3-hydroxyisobutyrate dehydrogenase (Hibadh), Mesocricetus auratus

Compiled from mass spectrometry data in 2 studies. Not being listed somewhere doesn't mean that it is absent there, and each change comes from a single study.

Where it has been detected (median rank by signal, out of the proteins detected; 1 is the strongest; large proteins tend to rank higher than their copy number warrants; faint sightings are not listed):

  inferior colliculus | no. 320 of 5000 (1 study)
  BHK-21 cells | no. 1600 of 7000 (1 study)

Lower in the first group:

  4 °C cold exposure vs 37 °C [hamster BHK-21 fibroblast cells]: 1.3× (n=4)